# 17-beta-hydroxysteroid dehydrogenase 13 (Hsd17b13), Rattus norvegicus

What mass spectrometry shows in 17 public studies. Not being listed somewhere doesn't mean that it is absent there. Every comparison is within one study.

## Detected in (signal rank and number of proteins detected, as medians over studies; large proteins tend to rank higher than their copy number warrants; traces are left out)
• liver | #430 of 3000 (14 studies, middle half 360 to 480)
• liver microtissues | #260 of 880 (1 study)
• primary hepatocytes | #450 of 2200 (1 study)

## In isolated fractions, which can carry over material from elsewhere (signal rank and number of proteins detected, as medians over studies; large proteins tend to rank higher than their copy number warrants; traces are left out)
• liver, microsomes | #320 of 5400 (1 study)

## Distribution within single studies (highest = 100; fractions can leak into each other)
• liver 100, spleen 2

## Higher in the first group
• ZSF1 obese HFpEF vs WKY control, in liver of rats: 1.7-fold (n=5)

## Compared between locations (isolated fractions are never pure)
• brain vs liver, in Rattus norvegicus: quantified only in liver (n=3)
• kidney vs liver, in Rattus norvegicus: quantified only in liver (n=3)
• liver vs brain, in Rattus norvegicus: quantified only in liver (n=8, technical repeats)
• testis vs liver, both fresh frozen, in Rattus norvegicus: quantified only in liver frozen (n=4)
• testis vs liver, in Rattus norvegicus: quantified only in liver (n=3)